Homo sapiens SHISA8 Protein shisa-8

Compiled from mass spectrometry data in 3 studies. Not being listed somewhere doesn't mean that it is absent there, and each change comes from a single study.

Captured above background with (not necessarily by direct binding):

Kir2.1 wild-type BioID vs transmembrane control BioID — BirA*-FLAG bait BioID streptavidin pull-downs from human Flp-In T-REx 293 cells — quantified only in Kir2.1 WT (n=3)
biotinylated glycoproteins vs non-biotinylated background, parental cells — cell surface of human 293T cells — quantified only in PAR surface (n=4)
biotinylated glycoproteins vs non-biotinylated background, TECPR2 mutant cells — cell surface of human 293T cells — quantified only in MUT surface (n=4)
PRICKLE3 miniTurboID vs miniTurboID alone — streptavidin pull-downs of biotinylated proteins from human HEK293 T-REx cells expressing miniTurboID-V5 — quantified only in PRICKLE3 bait (n=5)